== CTHT_0011860, Valine--tRNA ligase, mitochondrial, Chaetomium thermophilum ==

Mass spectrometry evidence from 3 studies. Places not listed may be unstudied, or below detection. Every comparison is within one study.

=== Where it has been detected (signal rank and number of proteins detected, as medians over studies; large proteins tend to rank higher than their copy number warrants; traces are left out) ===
• mycelium [no. 67 of 3700 (1 study)]
• cultured cells [no. 150 of 5000 (1 study)]

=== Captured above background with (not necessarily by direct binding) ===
• ribosome-pellet fraction of anti-FLAG pull-downs from Chaetomium thermophilum membranes; SND3-TwinStrep/CCDC47-FLAG pull-down vs wild-type control pull-down, both in the ribosome-pellet fraction: quantified only in SND3/CCDC47 pellet (n=4)